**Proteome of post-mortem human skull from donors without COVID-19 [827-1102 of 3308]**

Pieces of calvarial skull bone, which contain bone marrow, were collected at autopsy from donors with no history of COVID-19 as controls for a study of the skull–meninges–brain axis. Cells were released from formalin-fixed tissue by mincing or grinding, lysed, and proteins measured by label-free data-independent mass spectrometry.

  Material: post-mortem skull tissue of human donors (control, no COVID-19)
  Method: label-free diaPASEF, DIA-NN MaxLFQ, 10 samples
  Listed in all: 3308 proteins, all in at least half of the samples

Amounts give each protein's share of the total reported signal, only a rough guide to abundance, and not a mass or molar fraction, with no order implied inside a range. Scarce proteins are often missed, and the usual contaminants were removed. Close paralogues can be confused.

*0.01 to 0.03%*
{"gene name": "ACAD9", "accession": "Q9H845", "protein name": "Complex I assembly factor ACAD9, mitochondrial"}
{"gene name": "ACADVL", "accession": "P49748", "protein name": "Very long-chain specific acyl-CoA dehydrogenase, mitochondrial"}
{"gene name": "ACIN1", "accession": "Q9UKV3", "protein name": "Apoptotic chromatin condensation inducer in the nucleus"}
{"gene name": "ACTR1B/ACTR1A", "accession": "P42025", "protein name": "Beta-centractin"}
{"gene name": "ACTR3", "accession": "P61158", "protein name": "Actin-related protein 3"}
{"gene name": "ADD3", "accession": "Q9UEY8", "protein name": "Gamma-adducin"}
{"gene name": "AEBP1", "accession": "Q8IUX7", "protein name": "Adipocyte enhancer-binding protein 1"}
{"gene name": "AFM", "accession": "P43652", "protein name": "Afamin"}
{"gene name": "AK2", "accession": "P54819", "protein name": "Adenylate kinase 2, mitochondrial"}
{"gene name": "AKR1A1", "accession": "P14550", "protein name": "Aldo-keto reductase family 1 member A1"}
{"gene name": "ALDH9A1", "accession": "P49189", "protein name": "4-trimethylaminobutyraldehyde dehydrogenase"}
{"gene name": "ANG", "accession": "P03950", "protein name": "Angiogenin"}
{"gene name": "ANPEP", "accession": "P15144", "protein name": "Aminopeptidase N"}
{"gene name": "ANXA11", "accession": "P50995", "protein name": "Annexin A11"}
{"gene name": "AP1G1", "accession": "O43747", "protein name": "AP-1 complex subunit gamma-1"}
{"gene name": "AP2A1", "accession": "O95782", "protein name": "AP-2 complex subunit alpha-1"}
{"gene name": "AP2A2", "accession": "O94973", "protein name": "AP-2 complex subunit alpha-2"}
{"gene name": "ARHGAP1", "accession": "Q07960", "protein name": "Rho GTPase-activating protein 1"}
{"gene name": "ARHGEF2", "accession": "Q92974", "protein name": "Rho guanine nucleotide exchange factor 2"}
{"gene name": "ARPC1B", "accession": "O15143", "protein name": "Actin-related protein 2/3 complex subunit 1B"}
{"gene name": "ARRB1", "accession": "P49407", "protein name": "Beta-arrestin-1"}
{"gene name": "ATG3", "accession": "Q9NT62", "protein name": "Ubiquitin-like-conjugating enzyme ATG3"}
{"gene name": "ATP5PB", "accession": "P24539", "protein name": "ATP synthase peripheral stalk subunit b, mitochondrial"}
{"gene name": "ATP5PO", "accession": "P48047", "protein name": "ATP synthase peripheral stalk subunit OSCP, mitochondrial"}
{"gene name": "ATP6AP1", "accession": "Q15904", "protein name": "V-type proton ATPase subunit S1"}
{"gene name": "ATP6V1B2", "accession": "P21281", "protein name": "V-type proton ATPase subunit B, brain isoform"}
{"gene name": "ATRN", "accession": "O75882", "protein name": "Attractin"}
{"gene name": "BSG", "accession": "P35613", "protein name": "Basigin"}
{"gene name": "BUB3", "accession": "O43684", "protein name": "Mitotic checkpoint protein BUB3"}
{"gene name": "C1R", "accession": "P00736", "protein name": "Complement C1r subcomponent"}
{"gene name": "C2", "accession": "P06681", "protein name": "Complement C2"}
{"gene name": "CAP1", "accession": "Q01518", "protein name": "Adenylyl cyclase-associated protein 1"}
{"gene name": "CBR1", "accession": "P16152", "protein name": "Carbonyl reductase [NADPH] 1"}
{"gene name": "CCAR2", "accession": "Q8N163", "protein name": "Cell cycle and apoptosis regulator protein 2"}
{"gene name": "CDC42", "accession": "P60953", "protein name": "Cell division control protein 42 homolog"}
{"gene name": "CEACAM8", "accession": "P31997", "protein name": "Cell adhesion molecule CEACAM8"}
{"gene name": "CHMP1B", "accession": "Q7LBR1", "protein name": "Charged multivesicular body protein 1b"}
{"gene name": "CHMP6", "accession": "Q96FZ7", "protein name": "Charged multivesicular body protein 6"}
{"gene name": "COL10A1", "accession": "Q03692", "protein name": "Collagen alpha-1(X) chain"}
{"gene name": "COL15A1", "accession": "P39059", "protein name": "Collagen alpha-1(XV) chain"}
{"gene name": "COL16A1", "accession": "Q07092", "protein name": "Collagen alpha-1(XVI) chain"}
{"gene name": "COL2A1", "accession": "P02458", "protein name": "Collagen alpha-1(II) chain"}
{"gene name": "COL8A2", "accession": "P25067", "protein name": "Collagen alpha-2(VIII) chain"}
{"gene name": "COLGALT1", "accession": "Q8NBJ5", "protein name": "Procollagen galactosyltransferase 1"}
{"gene name": "COMMD9", "accession": "Q9P000", "protein name": "COMM domain-containing protein 9"}
{"gene name": "COPS2", "accession": "P61201", "protein name": "COP9 signalosome complex subunit 2"}
{"gene name": "COX4I1", "accession": "P13073", "protein name": "Cytochrome c oxidase subunit 4 isoform 1, mitochondrial"}
{"gene name": "CPN1", "accession": "P15169", "protein name": "Carboxypeptidase N catalytic chain"}
{"gene name": "CPN2", "accession": "P22792", "protein name": "Carboxypeptidase N subunit 2"}
{"gene name": "CPNE1", "accession": "Q99829", "protein name": "Copine-1"}
{"gene name": "CS", "accession": "O75390", "protein name": "Citrate synthase, mitochondrial"}
{"gene name": "CTNNB1", "accession": "P35222", "protein name": "Catenin beta-1"}
{"gene name": "CTSS", "accession": "P25774", "protein name": "Cathepsin S"}
{"gene name": "CUX1", "accession": "P39880", "protein name": "Homeobox protein cut-like 1"}
{"gene name": "CYBB", "accession": "P04839", "protein name": "NADPH oxidase 2"}
{"gene name": "DCPS", "accession": "Q96C86", "protein name": "m7GpppX diphosphatase"}
{"gene name": "DCTN3", "accession": "O75935", "protein name": "Dynactin subunit 3"}
{"gene name": "DDX17", "accession": "Q92841", "protein name": "Probable ATP-dependent RNA helicase DDX17"}
{"gene name": "DERA", "accession": "Q9Y315", "protein name": "Deoxyribose-phosphate aldolase"}
{"gene name": "DHX9", "accession": "Q08211", "protein name": "ATP-dependent RNA helicase A"}
{"gene name": "DNAJA2", "accession": "O60884", "protein name": "DnaJ homolog subfamily A member 2"}
{"gene name": "DNM2", "accession": "P50570", "protein name": "Dynamin-2"}
{"gene name": "ECHDC1", "accession": "Q9NTX5", "protein name": "Ethylmalonyl-CoA decarboxylase"}
{"gene name": "EEF1B2", "accession": "P24534", "protein name": "Elongation factor 1-beta"}
{"gene name": "EFEMP1", "accession": "Q12805", "protein name": "EGF-containing fibulin-like extracellular matrix protein 1"}
{"gene name": "EFTUD2", "accession": "Q15029", "protein name": "116 kDa U5 small nuclear ribonucleoprotein component"}
{"gene name": "EHD1", "accession": "Q9H4M9", "protein name": "EH domain-containing protein 1"}
{"gene name": "EIF3B", "accession": "P55884", "protein name": "Eukaryotic translation initiation factor 3 subunit B"}
{"gene name": "EIF3D", "accession": "O15371", "protein name": "Eukaryotic translation initiation factor 3 subunit D"}
{"gene name": "EIF3I", "accession": "Q13347", "protein name": "Eukaryotic translation initiation factor 3 subunit I"}
{"gene name": "EIF4A1", "accession": "P60842", "protein name": "Eukaryotic initiation factor 4A-I"}
{"gene name": "ERH", "accession": "P84090", "protein name": "Enhancer of rudimentary homolog"}
{"gene name": "ERO1A", "accession": "Q96HE7", "protein name": "ERO1-like protein alpha"}
{"gene name": "ERP29", "accession": "P30040", "protein name": "Endoplasmic reticulum resident protein 29"}
{"gene name": "ERP44", "accession": "Q9BS26", "protein name": "Endoplasmic reticulum resident protein 44"}
{"gene name": "EZR", "accession": "P15311", "protein name": "Ezrin"}
{"gene name": "F7", "accession": "P08709", "protein name": "Coagulation factor VII"}
{"gene name": "FAH", "accession": "P16930", "protein name": "Fumarylacetoacetase"}
{"gene name": "FBL", "accession": "P22087", "protein name": "rRNA 2'-O-methyltransferase fibrillarin"}
{"gene name": "FBLL1", "accession": "A6NHQ2", "protein name": "RNA 2'-O-methyltransferase FBLL1"}
{"gene name": "FERMT2", "accession": "Q96AC1", "protein name": "Fermitin family homolog 2"}
{"gene name": "FHIT", "accession": "P49789", "protein name": "Bis(5'-adenosyl)-triphosphatase"}
{"gene name": "FNTA", "accession": "P49354", "protein name": "Protein farnesyltransferase/geranylgeranyltransferase type-1 subunit alpha"}
{"gene name": "FRMPD4", "accession": "Q14CM0", "protein name": "FERM and PDZ domain-containing protein 4"}
{"gene name": "GCN1", "accession": "Q92616", "protein name": "Stalled ribosome sensor GCN1"}
{"gene name": "GFUS", "accession": "Q13630", "protein name": "GDP-L-fucose synthase"}
{"gene name": "GGH", "accession": "Q92820", "protein name": "Gamma-glutamyl hydrolase"}
{"gene name": "GGT5", "accession": "P36269", "protein name": "Glutathione hydrolase 5 proenzyme"}
{"gene name": "GIMAP1", "accession": "Q8WWP7", "protein name": "GTPase IMAP family member 1"}
{"gene name": "GLG1", "accession": "Q92896", "protein name": "Golgi apparatus protein 1"}
{"gene name": "GMPR2", "accession": "Q9P2T1", "protein name": "GMP reductase 2"}
{"gene name": "GPD1L", "accession": "Q8N335", "protein name": "Glycerol-3-phosphate dehydrogenase 1-like protein"}
{"gene name": "GPD2", "accession": "P43304", "protein name": "Glycerol-3-phosphate dehydrogenase, mitochondrial"}
{"gene name": "GSR", "accession": "P00390", "protein name": "Glutathione reductase, mitochondrial"}
{"gene name": "GSTM3", "accession": "P21266", "protein name": "Glutathione S-transferase Mu 3"}
{"gene name": "GYS1", "accession": "P13807", "protein name": "Glycogen [starch] synthase, muscle"}
{"gene name": "H1-10", "accession": "Q92522", "protein name": "Histone H1.10"}
{"gene name": "H2BC26", "accession": "Q8N257", "protein name": "Histone H2B type 3-B"}
{"gene name": "HBG2", "accession": "P69892", "protein name": "Hemoglobin subunit gamma-2"}
{"gene name": "HINT1", "accession": "P49773", "protein name": "Adenosine 5'-monophosphoramidase HINT1"}
{"gene name": "HMOX1", "accession": "P09601", "protein name": "Heme oxygenase 1"}
{"gene name": "HNRNPAB", "accession": "Q99729", "protein name": "Heterogeneous nuclear ribonucleoprotein A/B"}
{"gene name": "HNRNPC", "accession": "P07910", "protein name": "Heterogeneous nuclear ribonucleoproteins C1/C2"}
{"gene name": "HNRNPR", "accession": "O43390", "protein name": "Heterogeneous nuclear ribonucleoprotein R"}
{"gene name": "HYOU1", "accession": "Q9Y4L1", "protein name": "Hypoxia up-regulated protein 1"}
{"gene name": "IDE", "accession": "P14735", "protein name": "Insulin-degrading enzyme"}
{"gene name": "IGFBP7", "accession": "Q16270", "protein name": "Insulin-like growth factor-binding protein 7"}
{"gene name": "IGHV2-26", "accession": "A0A0B4J1V2", "protein name": "Immunoglobulin heavy variable 2-26"}
{"gene name": "IGHV3-72", "accession": "A0A0B4J1Y9", "protein name": "Immunoglobulin heavy variable 3-72"}
{"gene name": "IGHV3-9", "accession": "P01782", "protein name": "Immunoglobulin heavy variable 3-9"}
{"gene name": "IGKV1-17", "accession": "P01599", "protein name": "Immunoglobulin kappa variable 1-17"}
{"gene name": "IGLV2-18", "accession": "A0A075B6J9", "protein name": "Immunoglobulin lambda variable 2-18"}
{"gene name": "IGLV9-49", "accession": "A0A0B4J1Y8", "protein name": "Immunoglobulin lambda variable 9-49"}
{"gene name": "IPO9", "accession": "Q96P70", "protein name": "Importin-9"}
{"gene name": "ITGA2B", "accession": "P08514", "protein name": "Integrin alpha-IIb"}
{"gene name": "ITGAL", "accession": "P20701", "protein name": "Integrin alpha-L"}
{"gene name": "ITGAM", "accession": "P11215", "protein name": "Integrin alpha-M"}
{"gene name": "ITGAV", "accession": "P06756", "protein name": "Integrin alpha-V"}
{"gene name": "KLKB1", "accession": "P03952", "protein name": "Plasma kallikrein"}
{"gene name": "KPNB1", "accession": "Q14974", "protein name": "Importin subunit beta-1"}
{"gene name": "LAMB1", "accession": "P07942", "protein name": "Laminin subunit beta-1"}
{"gene name": "LBR", "accession": "Q14739", "protein name": "Delta(14)-sterol reductase LBR"}
{"gene name": "LIN7C", "accession": "Q9NUP9", "protein name": "Protein lin-7 homolog C"}
{"gene name": "LRPPRC", "accession": "P42704", "protein name": "Leucine-rich PPR motif-containing protein, mitochondrial"}
{"gene name": "LRRFIP2", "accession": "Q9Y608", "protein name": "Leucine-rich repeat flightless-interacting protein 2"}
{"gene name": "LYVE1", "accession": "Q9Y5Y7", "protein name": "Lymphatic vessel endothelial hyaluronic acid receptor 1"}
{"gene name": "MAPK1", "accession": "P28482", "protein name": "Mitogen-activated protein kinase 1"}
{"gene name": "MAPK3", "accession": "P27361", "protein name": "Mitogen-activated protein kinase 3"}
{"gene name": "MATR3", "accession": "P43243", "protein name": "Matrin-3"}
{"gene name": "MCTS1", "accession": "Q9ULC4", "protein name": "Malignant T-cell-amplified sequence 1"}
{"gene name": "MDH2", "accession": "P40926", "protein name": "Malate dehydrogenase, mitochondrial"}
{"gene name": "MGP", "accession": "P08493", "protein name": "Matrix Gla protein"}
{"gene name": "MTCH2", "accession": "Q9Y6C9", "protein name": "Mitochondrial carrier homolog 2"}
{"gene name": "MVP", "accession": "Q14764", "protein name": "Major vault protein"}
{"gene name": "MYH14", "accession": "Q7Z406", "protein name": "Myosin-14"}
{"gene name": "MYO1D", "accession": "O94832", "protein name": "Unconventional myosin-Id"}
{"gene name": "MYO1F", "accession": "O00160", "protein name": "Unconventional myosin-If"}
{"gene name": "NAT10", "accession": "Q9H0A0", "protein name": "RNA cytidine acetyltransferase"}
{"gene name": "NDUFS1", "accession": "P28331", "protein name": "NADH-ubiquinone oxidoreductase 75 kDa subunit, mitochondrial"}
{"gene name": "NDUFS3", "accession": "O75489", "protein name": "NADH dehydrogenase [ubiquinone] iron-sulfur protein 3, mitochondrial"}
{"gene name": "NDUFS8", "accession": "O00217", "protein name": "NADH dehydrogenase [ubiquinone] iron-sulfur protein 8, mitochondrial"}
{"gene name": "NFKB1", "accession": "P19838", "protein name": "Nuclear factor NF-kappa-B p105 subunit"}
{"gene name": "NIT2", "accession": "Q9NQR4", "protein name": "Omega-amidase NIT2"}
{"gene name": "NOMO3/NOMO1/NOMO2", "accession": "P69849", "protein name": "BOS complex subunit NOMO3"}
{"gene name": "NUDCD1", "accession": "Q96RS6", "protein name": "NudC domain-containing protein 1"}
{"gene name": "NUMA1", "accession": "Q14980", "protein name": "Nuclear mitotic apparatus protein 1"}
{"gene name": "NUP93", "accession": "Q8N1F7", "protein name": "Nuclear pore complex protein Nup93"}
{"gene name": "OLA1", "accession": "Q9NTK5", "protein name": "Obg-like ATPase 1"}
{"gene name": "OLFM4", "accession": "Q6UX06", "protein name": "Olfactomedin-4"}
{"gene name": "OTUB1", "accession": "Q96FW1", "protein name": "Ubiquitin thioesterase OTUB1"}
{"gene name": "PABPC1", "accession": "P11940", "protein name": "Polyadenylate-binding protein 1"}
{"gene name": "PADI2", "accession": "Q9Y2J8", "protein name": "Protein-arginine deiminase type-2"}
{"gene name": "PARK7", "accession": "Q99497", "protein name": "Parkinson disease protein 7"}
{"gene name": "PDIA6", "accession": "Q15084", "protein name": "Protein disulfide-isomerase A6"}
{"gene name": "PGK1", "accession": "P00558", "protein name": "Phosphoglycerate kinase 1"}
{"gene name": "PHB1", "accession": "P35232", "protein name": "Prohibitin 1"}
{"gene name": "PHGDH", "accession": "O43175", "protein name": "D-3-phosphoglycerate dehydrogenase"}
{"gene name": "PIGT", "accession": "Q969N2", "protein name": "GPI-anchor transamidase component PIGT"}
{"gene name": "PLOD3", "accession": "O60568", "protein name": "Multifunctional procollagen lysine hydroxylase and glycosyltransferase LH3"}
{"gene name": "POGLUT3", "accession": "Q7Z4H8", "protein name": "Protein O-glucosyltransferase 3"}
{"gene name": "POLD1", "accession": "P28340", "protein name": "DNA polymerase delta catalytic subunit"}
{"gene name": "PPCS", "accession": "Q9HAB8", "protein name": "Phosphopantothenate--cysteine ligase"}
{"gene name": "PPME1", "accession": "Q9Y570", "protein name": "Protein phosphatase methylesterase 1"}
{"gene name": "PPP1R7", "accession": "Q15435", "protein name": "Protein phosphatase 1 regulatory subunit 7"}
{"gene name": "PPP2CA", "accession": "P67775", "protein name": "Serine/threonine-protein phosphatase 2A catalytic subunit alpha isoform"}
{"gene name": "PPP6R1", "accession": "Q9UPN7", "protein name": "Serine/threonine-protein phosphatase 6 regulatory subunit 1"}
{"gene name": "PRMT5", "accession": "O14744", "protein name": "Protein arginine N-methyltransferase 5"}
{"gene name": "PROZ", "accession": "P22891", "protein name": "Vitamin K-dependent protein Z"}
{"gene name": "PSMB6", "accession": "P28072", "protein name": "Proteasome subunit beta type-6"}
{"gene name": "PSMC2", "accession": "P35998", "protein name": "26S proteasome regulatory subunit 7"}
{"gene name": "PTGES3", "accession": "Q15185", "protein name": "Prostaglandin E synthase 3"}
{"gene name": "PTPN6", "accession": "P29350", "protein name": "Tyrosine-protein phosphatase non-receptor type 6"}
{"gene name": "PYGL", "accession": "P06737", "protein name": "Glycogen phosphorylase, liver form"}
{"gene name": "QSOX1", "accession": "O00391", "protein name": "Sulfhydryl oxidase 1"}
{"gene name": "RAB21", "accession": "Q9UL25", "protein name": "Ras-related protein Rab-21"}
{"gene name": "RAP1B/RAP1A", "accession": "P61224", "protein name": "Ras-related protein Rap-1b"}
{"gene name": "RARS1", "accession": "P54136", "protein name": "Arginine--tRNA ligase, cytoplasmic"}
{"gene name": "RBMX/RBMXL1", "accession": "P38159", "protein name": "RNA-binding motif protein, X chromosome"}
{"gene name": "RDX", "accession": "P35241", "protein name": "Radixin"}
{"gene name": "RNF123", "accession": "Q5XPI4", "protein name": "E3 ubiquitin-protein ligase RNF123"}
{"gene name": "RPL27A", "accession": "P46776", "protein name": "Large ribosomal subunit protein uL15"}
{"gene name": "RPL30", "accession": "P62888", "protein name": "Large ribosomal subunit protein eL30"}
{"gene name": "RPLP0", "accession": "P05388", "protein name": "Large ribosomal subunit protein uL10"}
{"gene name": "RPS20", "accession": "P60866", "protein name": "Small ribosomal subunit protein uS10"}
{"gene name": "RPS5", "accession": "P46782", "protein name": "Small ribosomal subunit protein uS7"}
{"gene name": "RUVBL2", "accession": "Q9Y230", "protein name": "RuvB-like 2"}
{"gene name": "S100A12", "accession": "P80511", "protein name": "Protein S100-A12"}
{"gene name": "SACM1L", "accession": "Q9NTJ5", "protein name": "Phosphatidylinositol-3-phosphatase SAC1"}
{"gene name": "SAMM50", "accession": "Q9Y512", "protein name": "Sorting and assembly machinery component 50 homolog"}
{"gene name": "SCARB2", "accession": "Q14108", "protein name": "Lysosome membrane protein 2"}
{"gene name": "SEPTIN11", "accession": "Q9NVA2", "protein name": "Septin-11"}
{"gene name": "SERPINA10", "accession": "Q9UK55", "protein name": "Protein Z-dependent protease inhibitor"}
{"gene name": "SERPINA7", "accession": "P05543", "protein name": "Thyroxine-binding globulin"}
{"gene name": "SERPINB10", "accession": "P48595", "protein name": "Serpin B10"}
{"gene name": "SF3A1", "accession": "Q15459", "protein name": "Splicing factor 3A subunit 1"}
{"gene name": "SF3B3", "accession": "Q15393", "protein name": "Splicing factor 3B subunit 3"}
{"gene name": "SGSH", "accession": "P51688", "protein name": "N-sulphoglucosamine sulphohydrolase"}
{"gene name": "SH3BP1", "accession": "Q9Y3L3", "protein name": "SH3 domain-binding protein 1"}
{"gene name": "SHMT2", "accession": "P34897", "protein name": "Serine hydroxymethyltransferase, mitochondrial"}
{"gene name": "SLC25A11", "accession": "Q02978", "protein name": "Mitochondrial 2-oxoglutarate/malate carrier protein"}
{"gene name": "SMC1A", "accession": "Q14683", "protein name": "Structural maintenance of chromosomes protein 1A"}
{"gene name": "SNRNP200", "accession": "O75643", "protein name": "U5 small nuclear ribonucleoprotein 200 kDa helicase"}
{"gene name": "SNRPD1", "accession": "P62314", "protein name": "Small nuclear ribonucleoprotein Sm D1"}
{"gene name": "SORD", "accession": "Q00796", "protein name": "Sorbitol dehydrogenase"}
{"gene name": "SP100", "accession": "P23497", "protein name": "Nuclear autoantigen Sp-100"}
{"gene name": "ST13", "accession": "P50502", "protein name": "Hsc70-interacting protein"}
{"gene name": "STAT5A/STAT5B", "accession": "P42229", "protein name": "Signal transducer and activator of transcription 5A"}
{"gene name": "SYNM", "accession": "O15061", "protein name": "Synemin"}
{"gene name": "TAGLN", "accession": "Q01995", "protein name": "Transgelin"}
{"gene name": "TBCA", "accession": "O75347", "protein name": "Tubulin-specific chaperone A"}
{"gene name": "THY1", "accession": "P04216", "protein name": "Thy-1 membrane glycoprotein"}
{"gene name": "TK2", "accession": "O00142", "protein name": "Thymidine kinase 2, mitochondrial"}
{"gene name": "TMEM109", "accession": "Q9BVC6", "protein name": "Voltage-gated monoatomic cation channel TMEM109"}
{"gene name": "TPP2", "accession": "P29144", "protein name": "Tripeptidyl-peptidase 2"}
{"gene name": "TRAPPC5", "accession": "Q8IUR0", "protein name": "Trafficking protein particle complex subunit 5"}
{"gene name": "TSN", "accession": "Q15631", "protein name": "Translin"}
{"gene name": "UQCRQ", "accession": "O14949", "protein name": "Cytochrome b-c1 complex subunit 8"}
{"gene name": "USP14", "accession": "P54578", "protein name": "Ubiquitin carboxyl-terminal hydrolase 14"}
{"gene name": "VASP", "accession": "P50552", "protein name": "Vasodilator-stimulated phosphoprotein"}
{"gene name": "YWHAH", "accession": "Q04917", "protein name": "14-3-3 protein eta"}

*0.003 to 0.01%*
{"gene": "ABCB6", "accession": "Q9NP58", "description": "ATP-binding cassette sub-family B member 6"}
{"gene": "ADSL", "accession": "P30566", "description": "Adenylosuccinate lyase"}
{"gene": "AIMP2", "accession": "Q13155", "description": "Aminoacyl tRNA synthase complex-interacting multifunctional protein 2"}
{"gene": "ALDH6A1", "accession": "Q02252", "description": "Methylmalonate-semialdehyde/malonate-semialdehyde dehydrogenase [acylating], mitochondrial"}
{"gene": "ANO6", "accession": "Q4KMQ2", "description": "Anoctamin-6"}
{"gene": "ANP32B", "accession": "Q92688", "description": "Acidic leucine-rich nuclear phosphoprotein 32 family member B"}
{"gene": "ATP6V1E1", "accession": "P36543", "description": "V-type proton ATPase subunit E 1"}
{"gene": "CARM1", "accession": "Q86X55", "description": "Histone-arginine methyltransferase CARM1"}
{"gene": "CFD", "accession": "P00746", "description": "Complement factor D"}
{"gene": "CPVL", "accession": "Q9H3G5", "description": "Probable serine carboxypeptidase CPVL"}
{"gene": "CTSC", "accession": "P53634", "description": "Dipeptidyl peptidase 1"}
{"gene": "DBI", "accession": "P07108", "description": "Acyl-CoA-binding protein"}
{"gene": "DIABLO", "accession": "Q9NR28", "description": "Diablo IAP-binding mitochondrial protein"}
{"gene": "DUT", "accession": "P33316", "description": "Deoxyuridine 5'-triphosphate nucleotidohydrolase, mitochondrial"}
{"gene": "EIF3CL/EIF3C", "accession": "B5ME19", "description": "Eukaryotic translation initiation factor 3 subunit C-like protein"}
{"gene": "GCLC", "accession": "P48506", "description": "Glutamate--cysteine ligase catalytic subunit"}
{"gene": "GMDS", "accession": "O60547", "description": "GDP-mannose 4,6 dehydratase"}
{"gene": "GP1BA", "accession": "P07359", "description": "Platelet glycoprotein Ib alpha chain"}
{"gene": "H2BC11/H2BC17/H2BC3/…", "accession": "P06899", "description": "Histone H2B type 1-J"}
{"gene": "HADHA", "accession": "P40939", "description": "Trifunctional enzyme subunit alpha, mitochondrial"}
{"gene": "HAGH", "accession": "Q16775", "description": "Hydroxyacylglutathione hydrolase, mitochondrial"}
{"gene": "IGHV1-2", "accession": "P23083", "description": "Immunoglobulin heavy variable 1-2"}
{"gene": "IQGAP2", "accession": "Q13576", "description": "Ras GTPase-activating-like protein IQGAP2"}
{"gene": "LMNB1", "accession": "P20700", "description": "Lamin-B1"}
{"gene": "LSM4", "accession": "Q9Y4Z0", "description": "U6 snRNA-associated Sm-like protein LSm4"}
{"gene": "LSM7", "accession": "Q9UK45", "description": "U6 snRNA-associated Sm-like protein LSm7"}
{"gene": "LYN", "accession": "P07948", "description": "Tyrosine-protein kinase Lyn"}
{"gene": "MLEC", "accession": "Q14165", "description": "Malectin"}
{"gene": "MYH2", "accession": "Q9UKX2", "description": "Myosin-2"}
{"gene": "NAP1L4", "accession": "Q99733", "description": "Nucleosome assembly protein 1-like 4"}
{"gene": "NDUFA10", "accession": "O95299", "description": "NADH dehydrogenase [ubiquinone] 1 alpha subcomplex subunit 10, mitochondrial"}
{"gene": "NIPSNAP3B", "accession": "Q9BS92", "description": "Protein NipSnap homolog 3B"}
{"gene": "NSUN2", "accession": "Q08J23", "description": "RNA cytosine C(5)-methyltransferase NSUN2"}
{"gene": "NUDT5", "accession": "Q9UKK9", "description": "ADP-sugar pyrophosphatase"}
{"gene": "NUTF2", "accession": "P61970", "description": "Nuclear transport factor 2"}
{"gene": "PAICS", "accession": "P22234", "description": "Bifunctional phosphoribosylaminoimidazole carboxylase/phosphoribosylaminoimidazole succinocarboxamide synthetase"}
{"gene": "PEPD", "accession": "P12955", "description": "Xaa-Pro dipeptidase"}
{"gene": "PFDN1", "accession": "O60925", "description": "Prefoldin subunit 1"}
{"gene": "PLS3", "accession": "P13797", "description": "Plastin-3"}
{"gene": "PLTP", "accession": "P55058", "description": "Phospholipid transfer protein"}
{"gene": "PPP2R1A", "accession": "P30153", "description": "Serine/threonine-protein phosphatase 2A 65 kDa regulatory subunit A alpha isoform"}
{"gene": "PRKAR1A", "accession": "P10644", "description": "cAMP-dependent protein kinase type I-alpha regulatory subunit"}
{"gene": "PRKCSH", "accession": "P14314", "description": "Glucosidase 2 subunit beta"}
{"gene": "PRORP", "accession": "O15091", "description": "Mitochondrial ribonuclease P catalytic subunit"}
{"gene": "PTGIS", "accession": "Q16647", "description": "Prostacyclin synthase"}
{"gene": "RNF40", "accession": "O75150", "description": "E3 ubiquitin-protein ligase BRE1B"}
{"gene": "RPRD1B", "accession": "Q9NQG5", "description": "Regulation of nuclear pre-mRNA domain-containing protein 1B"}
{"gene": "SERPINA5", "accession": "P05154", "description": "Plasma serine protease inhibitor"}
{"gene": "SNX1", "accession": "Q13596", "description": "Sorting nexin-1"}
{"gene": "SRPRB", "accession": "Q9Y5M8", "description": "Signal recognition particle receptor subunit beta"}
{"gene": "STOML2", "accession": "Q9UJZ1", "description": "Stomatin-like protein 2, mitochondrial"}
{"gene": "SUN2", "accession": "Q9UH99", "description": "SUN domain-containing protein 2"}
{"gene": "TMED5", "accession": "Q9Y3A6", "description": "Transmembrane emp24 domain-containing protein 5"}
{"gene": "VAMP3", "accession": "Q15836", "description": "Vesicle-associated membrane protein 3"}
{"gene": "VAMP8", "accession": "Q9BV40", "description": "Vesicle-associated membrane protein 8"}
{"gene": "VPS26B", "accession": "Q4G0F5", "description": "Vacuolar protein sorting-associated protein 26B"}